Iron-sulfur cluster assembly factor IBA57 (IBA57), Sus scrofa

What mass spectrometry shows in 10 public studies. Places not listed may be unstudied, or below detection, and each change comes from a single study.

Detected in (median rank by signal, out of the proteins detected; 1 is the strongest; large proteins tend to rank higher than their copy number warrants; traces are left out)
left ventricle: no. 720 of 5000 (1 study)
right ventricle: no. 760 of 5000 (1 study)
left atrium: no. 860 of 5200 (1 study)
right atrium: no. 940 of 5200 (1 study)
pancreas: no. 1700 of 6900 (1 study)
liver: no. 1800 of 5600 (1 study)
granulosa cells: no. 1700 of 4300 (1 study)
peripheral blood mononuclear cells: no. 1700 of 2800 (1 study)
distal colon: no. 2000 of 3200 (1 study)
kidney: no. 2200 of 3300 (1 study)
pituitary gland: no. 3400 of 6400 (1 study)
lung: no. 2900 of 4600 (1 study)
pancreatic ductal organoids: no. 4400 of 8300 (1 study)